Title: Glycine max LOC100306184 (ATP synthase subunit d, mitochondrial) [C6SYC1]

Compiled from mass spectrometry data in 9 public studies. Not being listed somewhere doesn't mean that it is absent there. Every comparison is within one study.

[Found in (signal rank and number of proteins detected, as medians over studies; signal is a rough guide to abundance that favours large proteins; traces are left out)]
radicle — rank 250 of 3100 (1 study)
tofu — rank 270 of 1300 (1 study)
leaf (Glycine max with Tetranychus urticae) — rank 260 of 840 (1 study)
tempeh (microbial community with Glycine max) — rank 330 of 1100 (1 study)
alternative protein food — rank 800 of 4300 (1 study)
leaf — rank 620 of 1800 (4 studies, 410 to 1400)
seed — rank 1100 of 3500 (1 study)
root — rank 3400 of 5500 (1 study)